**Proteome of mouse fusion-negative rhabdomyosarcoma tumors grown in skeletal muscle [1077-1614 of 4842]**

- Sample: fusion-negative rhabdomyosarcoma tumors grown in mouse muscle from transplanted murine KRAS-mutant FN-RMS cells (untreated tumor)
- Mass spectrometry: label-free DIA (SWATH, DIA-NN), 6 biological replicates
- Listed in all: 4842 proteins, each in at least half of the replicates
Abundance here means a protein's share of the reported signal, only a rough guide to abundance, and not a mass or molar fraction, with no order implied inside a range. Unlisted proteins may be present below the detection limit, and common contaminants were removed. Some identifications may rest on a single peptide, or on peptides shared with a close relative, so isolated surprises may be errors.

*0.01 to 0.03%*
- Abcb7 Iron-sulfur clusters transporter ABCB7, mitochondrial
- Abcf1 ATP-binding cassette sub-family F member 1
- Acaa1a 3-ketoacyl-CoA thiolase A, peroxisomal
- Acaa2 3-ketoacyl-CoA thiolase, mitochondrial
- Acaca Acetyl-CoA carboxylase 1
- Acad8 Isobutyryl-CoA dehydrogenase, mitochondrial
- Acads Short-chain specific acyl-CoA dehydrogenase, mitochondrial
- Acot9 Acyl-coenzyme A thioesterase 9, mitochondrial
- Acp6 Lysophosphatidic acid phosphatase type 6
- Actg2 Actin, gamma-enteric smooth muscle
- Adk Adenosine kinase
- Adrm1 Proteasomal ubiquitin receptor ADRM1
- Agps Alkyldihydroxyacetonephosphate synthase, peroxisomal
- Ahcyl1 S-adenosylhomocysteine hydrolase-like protein 1
- Ahsa1 Activator of 90 kDa heat shock protein ATPase homolog 1
- Aif1 Allograft inflammatory factor 1
- Aimp1 Aminoacyl tRNA synthase complex-interacting multifunctional protein 1
- Akap8 A-kinase anchor protein 8
- Akt1 RAC-alpha serine/threonine-protein kinase
- Alcam CD166 antigen
- Ambp Protein AMBP
- Ampd2 AMP deaminase 2
- Ap1b1 AP-1 complex subunit beta-1
- Ap1m1 AP-1 complex subunit mu-1
- Ap3s1 AP-3 complex subunit sigma-1
- Apip Methylthioribulose-1-phosphate dehydratase
- Apobr Apolipoprotein B receptor
- Apoe Apolipoprotein E
- Arf6 ADP-ribosylation factor 6
- Arfgap2 ADP-ribosylation factor GTPase-activating protein 2
- Arfgap3 ADP-ribosylation factor GTPase-activating protein 3
- Arfgef2 Brefeldin A-inhibited guanine nucleotide-exchange protein 2
- Arg1 Arginase-1
- Arhgap1 Rho GTPase-activating protein 1
- Arl1 ADP-ribosylation factor-like protein 1
- Arl3 ADP-ribosylation factor-like protein 3
- Arl6ip5 PRA1 family protein 3
- Arl8b ADP-ribosylation factor-like protein 8B
- Arpp19 cAMP-regulated phosphoprotein 19
- Asl Argininosuccinate lyase
- Asns Asparagine synthetase [glutamine-hydrolyzing]
- Aspn Asporin
- Atad3a ATPase family AAA domain-containing protein 3A
- Atp1b3 Sodium/potassium-transporting ATPase subunit beta-3
- Atp2b1 Plasma membrane calcium-transporting ATPase 1
- Atp6v1a V-type proton ATPase catalytic subunit A
- Atp6v1b2 V-type proton ATPase subunit B, brain isoform
- Atp6v1e1 V-type proton ATPase subunit E 1
- Bag6 Large proline-rich protein BAG6
- Basp1 Brain acid soluble protein 1
- Bax Apoptosis regulator BAX
- Bcap31 B-cell receptor-associated protein 31
- Bgn Biglycan
- Birc6 Dual E2 ubiquitin-conjugating enzyme/E3 ubiquitin-protein ligase BIRC6
- Blvrb Flavin reductase (NADPH)
- Btf3 Transcription factor BTF3
- Btf3l4 Transcription factor BTF3 homolog 4
- Bzw2 eIF5-mimic protein 1
- C1qa Complement C1q subcomponent subunit A
- C1qc Complement C1q subcomponent subunit C
- Camk2d Calcium/calmodulin-dependent protein kinase type II subunit delta
- Carm1 Histone-arginine methyltransferase CARM1
- Cav1 Caveolin-1
- Cbfb Core-binding factor subunit beta
- Cbr1 Carbonyl reductase [NADPH] 1
- Cc2d1b Coiled-coil and C2 domain-containing protein 1B
- Ccar2 Cell cycle and apoptosis regulator protein 2
- Cd2ap CD2-associated protein
- Cd68 Macrosialin
- Cd74 H-2 class II histocompatibility antigen gamma chain
- Cdc16 Cell division cycle protein 16 homolog
- Cdc23 Cell division cycle protein 23 homolog
- Cdc5l Cell division cycle 5-like protein
- Cdv3 Protein CDV3
- Celf1 CUGBP Elav-like family member 1
- Cers2 Ceramide synthase 2
- Ces1c Carboxylesterase 1C
- Ces1d Carboxylesterase 1D
- Chchd2 Coiled-coil-helix-coiled-coil-helix domain-containing protein 2
- Chchd3 MICOS complex subunit Mic19
- Chd4 Chromodomain-helicase-DNA-binding protein 4
- Chmp1b2 Charged multivesicular body protein 1B2
- Cip2a Protein CIP2A
- Ckb Creatine kinase B-type
- Clic4 Chloride intracellular channel protein 4
- Clint1 Clathrin interactor 1
- Clu Clusterin
- Cluh Clustered mitochondria protein homolog
- Cmas N-acylneuraminate cytidylyltransferase
- Cmpk1 UMP-CMP kinase
- Cnot1 CCR4-NOT transcription complex subunit 1
- Cnot9 CCR4-NOT transcription complex subunit 9
- Cnpy2 Protein canopy homolog 2
- Col5a2 Collagen alpha-2(V) chain
- Col6a1 Collagen alpha-1(VI) chain
- Col6a2 Collagen alpha-2(VI) chain
- Colgalt1 Procollagen galactosyltransferase 1
- Commd3 COMM domain-containing protein 3
- Commd4 COMM domain-containing protein 4
- Commd5 COMM domain-containing protein 5
- Comt Catechol O-methyltransferase
- Cops2 COP9 signalosome complex subunit 2
- Copz1 Coatomer subunit zeta-1
- Coro1b Coronin-1B
- Cpne1 Copine-1
- Cpsf3 Cleavage and polyadenylation specificity factor subunit 3
- Cpsf6 Cleavage and polyadenylation specificity factor subunit 6
- Crabp2 Cellular retinoic acid-binding protein 2
- Crtap Cartilage-associated protein
- Csad Cysteine sulfinic acid decarboxylase
- Csde1 Cold shock domain-containing protein E1
- Csnk2a1 Casein kinase II subunit alpha
- Csrp1 Cysteine and glycine-rich protein 1
- Ctnna1 Catenin alpha-1
- Ctsg Cathepsin G
- Cyb5a Cytochrome b5
- Dad1 Dolichyl-diphosphooligosaccharide--protein glycosyltransferase subunit DAD1
- Dbi Acyl-CoA-binding protein
- Dbr1 Lariat debranching enzyme
- Dcakd Dephospho-CoA kinase domain-containing protein
- Ddah1 N(G),N(G)-dimethylarginine dimethylaminohydrolase 1
- Ddah2 Putative hydrolase DDAH2
- Ddx18 ATP-dependent RNA helicase DDX18
- Ddx19a ATP-dependent RNA helicase DDX19A
- Ddx46 Probable ATP-dependent RNA helicase DDX46
- Ddx47 Probable ATP-dependent RNA helicase DDX47
- Ddx6 Probable ATP-dependent RNA helicase DDX6
- Decr1 2,4-dienoyl-CoA reductase [(3E)-enoyl-CoA-producing], mitochondrial
- Dhfr Dihydrofolate reductase
- Dhrs1 Dehydrogenase/reductase SDR family member 1
- Dhrs4 Dehydrogenase/reductase SDR family member 4
- Dhrs7b Dehydrogenase/reductase SDR family member 7B
- Dhx36 ATP-dependent DNA/RNA helicase DHX36
- Dnaja1 DnaJ homolog subfamily A member 1
- Dnm1 Dynamin-1
- Dnmt1 DNA (cytosine-5)-methyltransferase 1
- Dnpep Aspartyl aminopeptidase
- Dock2 Dedicator of cytokinesis protein 2
- Dock7 Dedicator of cytokinesis protein 7
- Dpm1 Dolichol-phosphate mannosyltransferase subunit 1
- Dpp3 Dipeptidyl peptidase 3
- Drg2 Developmentally-regulated GTP-binding protein 2
- Dync1i2 Cytoplasmic dynein 1 intermediate chain 2
- Dync1li1 Cytoplasmic dynein 1 light intermediate chain 1
- Dynll1 Dynein light chain 1, cytoplasmic
- Dynll2 Dynein light chain 2, cytoplasmic
- Eea1 Early endosome antigen 1
- Efemp1 EGF-containing fibulin-like extracellular matrix protein 1
- Efhd2 EF-hand domain-containing protein D2
- Ehd2 EH domain-containing protein 2
- Ehd4 EH domain-containing protein 4
- Eif1 Eukaryotic translation initiation factor 1
- Eif2a Eukaryotic translation initiation factor 2A
- Eif3m Eukaryotic translation initiation factor 3 subunit M
- Eif5 Eukaryotic translation initiation factor 5
- Eif5b Eukaryotic translation initiation factor 5B
- Emc6 ER membrane protein complex subunit 6
- Eml6 Echinoderm microtubule-associated protein-like 6
- Epb41l2 Band 4.1-like protein 2
- Epdr1 Mammalian ependymin-related protein 1
- Eps15l1 Epidermal growth factor receptor substrate 15-like 1
- Eps8 Epidermal growth factor receptor kinase substrate 8
- Erap1 Endoplasmic reticulum aminopeptidase 1
- Ergic1 Endoplasmic reticulum-Golgi intermediate compartment protein 1
- Erlin2 Erlin-2
- Ermp1 Endoplasmic reticulum metallopeptidase 1
- Erp44 Endoplasmic reticulum resident protein 44
- Exosc10 Exosome complex component 10
- Exosc9 Exosome complex component RRP45
- F13a1 Coagulation factor XIII A chain
- Fads1 Acyl-CoA (8-3)-desaturase
- Fah Fumarylacetoacetase
- FAM120A Constitutive coactivator of PPAR-gamma-like protein 1
- Fam3c Protein FAM3C
- Farsb Phenylalanine--tRNA ligase beta subunit
- Fen1 Flap endonuclease 1
- Fhip2a FHF complex subunit HOOK interacting protein 2A
- Fkbp2 Peptidyl-prolyl cis-trans isomerase FKBP2
- Fkbp9 Peptidyl-prolyl cis-trans isomerase FKBP9
- Fstl1 Follistatin-related protein 1
- Fubp3 Far upstream element (FUSE) binding protein 3
- Gabpa GA-binding protein alpha chain
- Galnt1 Polypeptide N-acetylgalactosaminyltransferase 1
- Gas2 Growth arrest-specific protein 2
- Gatm Glycine amidinotransferase, mitochondrial
- Gbp2 Guanylate-binding protein 2
- Gc Vitamin D-binding protein
- Gda Guanine deaminase
- Get3 ATPase GET3
- Gfus GDP-L-fucose synthase
- Glod4 Glyoxalase domain-containing protein 4
- Gls Glutaminase kidney isoform, mitochondrial
- Gmfb Glia maturation factor beta
- Gmpr GMP reductase 1
- Gnai3 Guanine nucleotide-binding protein G(i) subunit alpha-3
- Gnl1 Guanine nucleotide-binding protein-like 1
- Golgb1 Golgi autoantigen, golgin subfamily b, macrogolgin 1
- Gpd1l Glycerol-3-phosphate dehydrogenase 1-like protein
- Gpd2 Glycerol-3-phosphate dehydrogenase, mitochondrial
- Gps1 COP9 signalosome complex subunit 1
- Gpx3 Glutathione peroxidase 3
- Grhpr Glyoxylate reductase/hydroxypyruvate reductase
- Gsk3b Glycogen synthase kinase-3 beta
- Gsr Glutathione reductase, mitochondrial
- Gss Glutathione synthetase
- Gvin1 Interferon-induced very large GTPase 1
- Gzmc Granzyme C
- H2-Q6 Class Ib MHC antigen Qa-2
- H6pd GDH/6PGL endoplasmic bifunctional protein
- Hars2 Histidine--tRNA ligase, mitochondrial
- Hcls1 Hematopoietic lineage cell-specific protein
- Heatr1 HEAT repeat-containing protein 1
- Helz2 3'-5' exoribonuclease HELZ2
- Hexb Beta-hexosaminidase subunit beta
- Hk2 Hexokinase-2
- Hmga1 High mobility group protein HMG-I/HMG-Y
- Hmgcs1 Hydroxymethylglutaryl-CoA synthase, cytoplasmic
- Hmgn5 High mobility group nucleosome-binding domain-containing protein 5
- Hnrnpdl Heterogeneous nuclear ribonucleoprotein D-like
- Hnrnph2 Heterogeneous nuclear ribonucleoprotein H2
- Hnrnpll Heterogeneous nuclear ribonucleoprotein L-like
- Hnrnpr Heterogeneous nuclear ribonucleoprotein R
- Hnrnpul2 Heterogeneous nuclear ribonucleoprotein U-like protein 2
- Hsd17b11 Estradiol 17-beta-dehydrogenase 11
- Hsd17b4 Peroxisomal multifunctional enzyme type 2
- Hspa14 Heat shock 70 kDa protein 14
- Hspbp1 Hsp70-binding protein 1
- Hspg2 Basement membrane-specific heparan sulfate proteoglycan core protein
- Iars1 Isoleucine--tRNA ligase, cytoplasmic
- Ide Insulin-degrading enzyme
- Idh3b Isocitrate dehydrogenase
- Idh3g Isocitrate dehydrogenase [NAD] subunit gamma 1, mitochondrial
- Idi1 Isopentenyl-diphosphate Delta-isomerase 1
- Ifi211 Interferon-activable protein 211
- Ifi47 GTP-binding protein
- Igf2bp3 Insulin-like growth factor 2 mRNA-binding protein 3
- Iigp1 Interferon-inducible GTPase 1
- Ikbip Inhibitor of nuclear factor kappa-B kinase-interacting protein
- Ilf2 Interleukin enhancer-binding factor 2
- Ilk Scaffold protein ILK
- Ist1 IST1 homolog
- Itch E3 ubiquitin-protein ligase Itchy
- Itga6 Integrin alpha-6
- Itgam Integrin alpha-M
- Itgav Integrin alpha-V
- Itih4 Inter alpha-trypsin inhibitor, heavy chain 4
- Itpa Inosine triphosphate pyrophosphatase
- Jpt1 Jupiter microtubule associated homolog 1
- Jpt2 Jupiter microtubule associated homolog 2
- Kif5b Kinesin-1 heavy chain
- Kpna3 Importin subunit alpha-4
- Kras GTPase KRas
- Krt8 Keratin, type II cytoskeletal 8
- Lamc1 Laminin subunit gamma-1
- Leo1 RNA polymerase-associated protein LEO1
- Lgals3bp Galectin-3-binding protein
- Lgals9 Galectin-9
- Lima1 LIM domain and actin-binding protein 1
- Lnpep Leucyl-cystinyl aminopeptidase
- Lpp Lipoma-preferred partner homolog
- Lrrc47 Leucine-rich repeat-containing protein 47
- Lsm2 U6 snRNA-associated Sm-like protein LSm2
- Lsm4 U6 snRNA-associated Sm-like protein LSm4
- Lsm6 U6 snRNA-associated Sm-like protein LSm6
- Lsm7 U6 snRNA-associated Sm-like protein LSm7
- Lsm8 U6 snRNA-associated Sm-like protein LSm8
- Lum Lumican
- Lxn Latexin
- Lyar Cell growth-regulating nucleolar protein
- Lypla2 Acyl-protein thioesterase 2
- Lztfl1 Leucine zipper transcription factor-like protein 1
- Magt1 Dolichyl-diphosphooligosaccharide--protein glycosyltransferase subunit MAGT1
- Man2a1 Alpha-mannosidase 2
- Manf Mesencephalic astrocyte-derived neurotrophic factor
- Map1lc3a Microtubule-associated protein 1 light chain 3 alpha
- Map2k1 Dual specificity mitogen-activated protein kinase kinase 1
- Marcks Myristoylated alanine-rich C-kinase substrate
- Mars1 Methionine--tRNA ligase, cytoplasmic
- Mbnl2 Muscleblind-like protein 2
- Mcm3 DNA replication licensing factor MCM3
- Mcm6 DNA replication licensing factor MCM6
- Mcu Calcium uniporter protein, mitochondrial
- Me1 NADP-dependent malic enzyme
- Mfsd10 Major facilitator superfamily domain-containing protein 10
- Mlec Malectin
- Mndal Myeloid cell nuclear differentiation antigen-like protein
- Mov10 Putative helicase MOV-10
- Mrc1 Macrophage mannose receptor 1
- Mrc2 C-type mannose receptor 2
- Mrpl41 Large ribosomal subunit protein mL41
- Mrto4 mRNA turnover protein 4 homolog
- Mtarc2 Mitochondrial amidoxime reducing component 2
- Mtch2 Mitochondrial carrier homolog 2
- Mtdh Protein LYRIC
- Mug1 Murinoglobulin-1
- Mydgf Myeloid-derived growth factor
- Myef2 Myelin expression factor 2
- Myh10 Myosin-10
- Naa10 N-alpha-acetyltransferase 10
- Naa50 N-alpha-acetyltransferase 50
- Nampt Nicotinamide phosphoribosyltransferase
- Nans N-acetylneuraminate-9-phosphate synthase
- Napa Alpha-soluble NSF attachment protein
- Nat10 RNA cytidine acetyltransferase
- Ncapd2 Condensin complex subunit 1
- Ndufa13 NADH dehydrogenase [ubiquinone] 1 alpha subcomplex subunit 13
- Ndufaf2 NADH dehydrogenase [ubiquinone] 1 alpha subcomplex assembly factor 2
- Ndufb11 NADH dehydrogenase [ubiquinone] 1 beta subcomplex subunit 11, mitochondrial
- Ndufb3 NADH dehydrogenase [ubiquinone] 1 beta subcomplex subunit 3
- Ndufc2 NADH dehydrogenase [ubiquinone] 1 subunit C2
- Ndufs1 NADH-ubiquinone oxidoreductase 75 kDa subunit, mitochondrial
- Ndufs2 NADH dehydrogenase [ubiquinone] iron-sulfur protein 2, mitochondrial
- Ndufs4 NADH dehydrogenase [ubiquinone] iron-sulfur protein 4, mitochondrial
- Ndufv1 NADH dehydrogenase [ubiquinone] flavoprotein 1, mitochondrial
- Necap2 Adaptin ear-binding coat-associated protein 2
- Nedd4l E3 ubiquitin-protein ligase NEDD4-like
- Nenf Neudesin
- Nes Nestin
- Nherf1 Na(+)/H(+) exchange regulatory cofactor NHE-RF1
- Nif3l1 NIF3-like protein 1
- Nisch Nischarin
- Nmral1 NmrA-like family domain-containing protein 1
- Nmt1 Glycylpeptide N-tetradecanoyltransferase 1
- Nomo1 BOS complex subunit NOMO1
- Nop58 Nucleolar protein 58
- Nt5c3b 7-methylguanosine phosphate-specific 5'-nucleotidase
- Nt5dc2 5'-nucleotidase domain containing 2
- Nudcd2 NudC domain-containing protein 2
- Nudt4 Diphosphoinositol polyphosphate phosphohydrolase 2
- Numa1 Nuclear mitotic apparatus protein 1
- Nup133 Nuclear pore complex protein Nup133
- Nvl Nuclear valosin-containing protein-like
- Ogdh 2-oxoglutarate dehydrogenase complex component E1
- Osbp Oxysterol-binding protein 1
- Oxct1 Succinyl-CoA:3-ketoacid coenzyme A transferase 1, mitochondrial
- P3h1 Prolyl 3-hydroxylase 1
- Pabpn1 Polyadenylate-binding protein 2
- Pacsin2 Protein kinase C and casein kinase substrate in neurons protein 2
- Pak2 Serine/threonine-protein kinase PAK 2
- Parva Alpha-parvin
- Pbdc1 Protein PBDC1
- Pcbp4 Poly(rC)-binding protein 4
- Pcmt1 Protein-L-isoaspartate(D-aspartate) O-methyltransferase
- Pcolce Procollagen C-endopeptidase enhancer 1
- Pcyt1a Choline-phosphate cytidylyltransferase A
- Pdap1 28 kDa heat- and acid-stable phosphoprotein
- Pdhx Pyruvate dehydrogenase protein X component, mitochondrial
- Pdlim5 PDZ and LIM domain protein 5
- Pds5b Sister chromatid cohesion protein PDS5 homolog B
- Pfdn2 Prefoldin subunit 2
- Pfkl ATP-dependent 6-phosphofructokinase, liver type
- Pgm1 Phosphoglucomutase-1
- Pgm2 Phosphopentomutase
- Pgrmc1 Membrane-associated progesterone receptor component 1
- Pgrmc2 Membrane-associated progesterone receptor component 2
- Phldb1 Pleckstrin homology-like domain family B member 1
- Picalm Phosphatidylinositol-binding clathrin assembly protein
- Pigt GPI-anchor transamidase component PIGT
- Pitpna Phosphatidylinositol transfer protein alpha isoform
- Plaa Phospholipase A-2-activating protein
- Plgrkt Plasminogen receptor (KT)
- Plin3 Perilipin-3
- Plod3 Multifunctional procollagen lysine hydroxylase and glycosyltransferase LH3
- Plp2 Proteolipid protein 2
- Plrg1 Pleiotropic regulator 1
- Pold1 DNA polymerase delta catalytic subunit
- Polr2g DNA-directed RNA polymerase II subunit RPB7
- Por NADPH--cytochrome P450 reductase
- Ppat Amidophosphoribosyltransferase
- Ppil1 Peptidyl-prolyl cis-trans isomerase-like 1
- Ppm1a Protein phosphatase 1A
- Ppp1cc Serine/threonine-protein phosphatase PP1-gamma catalytic subunit
- Ppp1r12a Protein phosphatase 1 regulatory subunit 12A
- Ppp2ca Serine/threonine-protein phosphatase 2A catalytic subunit alpha isoform
- Ppp3ca Protein phosphatase 3 catalytic subunit alpha
- Prpf3 U4/U6 small nuclear ribonucleoprotein Prp3
- Prpf31 U4/U6 small nuclear ribonucleoprotein Prp31
- Prpf40a Pre-mRNA-processing factor 40 homolog A
- Prpf6 Pre-mRNA-processing factor 6
- Prpf8 Pre-mRNA-processing-splicing factor 8
- Prrc1 Protein PRRC1
- Prrc2c Protein PRRC2C
- Psap Prosaposin
- Psmb9 Proteasome subunit beta type-9
- Psmd1 26S proteasome non-ATPase regulatory subunit 1
- Psmd5 26S proteasome non-ATPase regulatory subunit 5
- Psmd7 26S proteasome non-ATPase regulatory subunit 7
- Psmd8 26S proteasome non-ATPase regulatory subunit 8
- Psme3 Proteasome activator complex subunit 3
- Pspc1 Paraspeckle component 1
- Ptbp2 Polypyrimidine tract-binding protein 2
- Ptpa Serine/threonine-protein phosphatase 2A activator
- Puf60 Poly(U)-binding-splicing factor PUF60
- Pura Transcriptional activator protein Pur-alpha
- Pyhin1 Pyrin and HIN domain-containing protein 1
- Qdpr Dihydropteridine reductase
- Qki KH domain-containing RNA-binding protein QKI
- Rab10 Ras-related protein Rab-10
- Rab21 Ras-related protein Rab-21
- Rab34 Ras-related protein Rab-34
- Rab5a Ras-related protein Rab-5A
- Rabgap1 Rab GTPase-activating protein 1
- Raly RNA-binding protein Raly
- Ranbp2 E3 SUMO-protein ligase RanBP2
- Rap1b Ras-related protein Rap-1b
- Rap2c Ras-related protein Rap-2c
- Rasa1 RAS p21 protein activator 1
- Rbbp7 Histone-binding protein RBBP7
- Rbl1 Retinoblastoma-like protein 1
- Rbm14 RNA-binding protein 14
- Rbm22 Pre-mRNA-splicing factor RBM22
- Rbm25 RNA-binding protein 25
- Rbmxl1 RNA binding motif protein, X-linked-like-1
- Rbx1 E3 ubiquitin-protein ligase RBX1
- Rhoc Rho-related GTP-binding protein RhoC
- Rigi Antiviral innate immune response receptor RIG-I
- Riox2 Ribosomal oxygenase 2
- Rnps1 RNA-binding protein with serine-rich domain 1
- Rpl22l1 Ribosomal protein eL22-like 1
- Rrm1 Ribonucleoside-diphosphate reductase large subunit
- Rsl1d1 Ribosomal L1 domain-containing protein 1
- RTRAF RNA transcription, translation and transport factor protein
- Scpep1 Retinoid-inducible serine carboxypeptidase
- Sdhb Succinate dehydrogenase [ubiquinone] iron-sulfur subunit, mitochondrial
- Sdhc Succinate dehydrogenase cytochrome b560 subunit, mitochondrial
- Sec11a Signal peptidase complex catalytic subunit SEC11A
- Sec23a Protein transport protein Sec23A
- Sec62 Translocation protein SEC62
- Sel1l Protein sel-1 homolog 1
- Selenoh Selenoprotein H
- Serpina1b Alpha-1-antitrypsin 1-2
- Serpinb9 Leukocyte elastase inhibitor
- Sf1 Splicing factor 1
- Sf3a1 Splicing factor 3A subunit 1
- Sf3a3 Splicing factor 3A subunit 3
- Sf3b4 Splicing factor 3B subunit 4
- Sfxn3 Sideroflexin-3
- Sgpl1 Sphingosine-1-phosphate lyase 1
- Sgta Small glutamine-rich tetratricopeptide repeat-containing protein alpha
- Sh3glb1 Endophilin-B1
- Shmt1 Serine hydroxymethyltransferase, cytosolic
- Sigmar1 Sigma non-opioid intracellular receptor 1
- Skp1 S-phase kinase-associated protein 1
- Slc25a11 Mitochondrial 2-oxoglutarate/malate carrier protein
- Slc25a13 Electrogenic aspartate/glutamate antiporter SLC25A13, mitochondrial
- Slc25a22 Mitochondrial glutamate carrier 1
- Slc27a3 Long-chain fatty acid transport protein 3
- Slc3a2 Amino acid transporter heavy chain SLC3A2
- Slk STE20-like serine/threonine-protein kinase
- Smarca5 SWI/SNF-related matrix-associated actin-dependent regulator of chromatin subfamily A member 5
- Smarcc1 SWI/SNF complex subunit SMARCC1
- Smc1a Structural maintenance of chromosomes protein 1A
- Smc2 Structural maintenance of chromosomes protein 2
- Smc3 Structural maintenance of chromosomes protein 3
- Smc4 Structural maintenance of chromosomes protein 4
- Smchd1 Structural maintenance of chromosomes flexible hinge domain-containing protein 1
- Smg1 Serine/threonine-protein kinase SMG1
- Snap23 Synaptosomal-associated protein 23
- Snap29 Synaptosomal-associated protein 29
- Snrpa1 U2 small nuclear ribonucleoprotein A'
- Snw1 SNW domain-containing protein 1
- Snx6 Sorting nexin-6
- Snx9 Sorting nexin-9
- Sod2 Superoxide dismutase [Mn], mitochondrial
- Sparc SPARC
- Spcs1 Signal peptidase complex subunit 1
- Spcs2 Signal peptidase complex subunit 2
- Spcs3 Signal peptidase complex subunit 3
- Spp1 Osteopontin
- Spr Sepiapterin reductase
- Srgap2 SLIT-ROBO Rho GTPase-activating protein 2
- Srp72 Signal recognition particle subunit SRP72
- Stag2 Cohesin subunit SA-2
- Stat3 Signal transducer and activator of transcription 3
- Sting1 Stimulator of interferon genes protein
- Stk3 Serine/threonine-protein kinase 3
- Sucla2 Succinate--CoA ligase [ADP-forming] subunit beta, mitochondrial
- Suclg2 Succinate--CoA ligase [GDP-forming] subunit beta, mitochondrial
- Sympk Symplekin
- Sypl1 Synaptophysin-like protein 1
- Tagln Transgelin
- Tap1 Antigen peptide transporter 1
- Tbc1d13 TBC1 domain family member 13
- Tbc1d17 TBC1 domain family member 17
- Tcea1 Transcription elongation factor A protein 1
- Tgtp2/Tgtp1 T-cell-specific guanine nucleotide triphosphate-binding protein 2
- Thbs2 Thrombospondin-2
- Thbs4 Thrombospondin-4
- Thrap3 Thyroid hormone receptor-associated protein 3
- Thumpd1 THUMP domain-containing protein 1
- Timm50 Mitochondrial import inner membrane translocase subunit TIM50
- Tm9sf3 Transmembrane 9 superfamily member 3
- Tma7 Translation machinery-associated protein 7
- Tmed2 Transmembrane emp24 domain-containing protein 2
- Tmed5 Transmembrane emp24 domain-containing protein 5
- Tmem14c Transmembrane protein 14C
- Tmem230 Transmembrane protein 230
- Tmem33 Transmembrane protein 33
- Tmx1 Thioredoxin-related transmembrane protein 1
- Tmx3 Protein disulfide-isomerase TMX3
- Tmx4 Thioredoxin-related transmembrane protein 4
- Tnks1bp1 182 kDa tankyrase-1-binding protein
- Tnpo2 Transportin-2
- Tomm20 Mitochondrial import receptor subunit TOM20 homolog
- Top3b DNA topoisomerase 3-beta-1
- Tor1aip1 Torsin-1A-interacting protein 1
- Tpm2 Tropomyosin beta chain
- Tpp2 Tripeptidyl-peptidase 2
- Trim32 E3 ubiquitin-protein ligase TRIM32
- Trip13 Pachytene checkpoint protein 2 homolog
- Tsn Translin
- Tubb2a Tubulin beta-2A chain
- Twf1 Twinfilin-1
- Txndc12 Thioredoxin domain-containing protein 12
- Uap1l1 UDP-N-acetylhexosamine pyrophosphorylase-like protein 1
- Ubap2l Ubiquitin-associated protein 2-like
- Ube2z Ubiquitin-conjugating enzyme E2 Z
- Ubqln1 Ubiquilin-1
- Ubr2 E3 ubiquitin-protein ligase UBR2
- Ubxn1 UBX domain-containing protein 1
- Uchl3 Ubiquitin carboxyl-terminal hydrolase isozyme L3
- Upf1 Regulator of nonsense transcripts 1
- Uqcr10 Cytochrome b-c1 complex subunit 9
- Uqcrfs1 Cytochrome b-c1 complex subunit Rieske, mitochondrial
- Usp5 Ubiquitin carboxyl-terminal hydrolase 5
- Vapb Vesicle-associated membrane protein-associated protein B
- Vasp Vasodilator-stimulated phosphoprotein
- Vcan Versican core protein
- Vma21 Vacuolar ATPase assembly integral membrane protein Vma21
- Vps26a Vacuolar protein sorting-associated protein 26A
- Vps28 Vacuolar protein sorting-associated protein 28 homolog
- Wars1 Tryptophan--tRNA ligase, cytoplasmic
- Was Actin nucleation-promoting factor WAS
- Wasf2 Actin-binding protein WASF2
- Wdr77 Methylosome protein WDR77
- Wls Protein wntless homolog
- Xpnpep1 Xaa-Pro aminopeptidase 1
- Xpo7 Exportin-7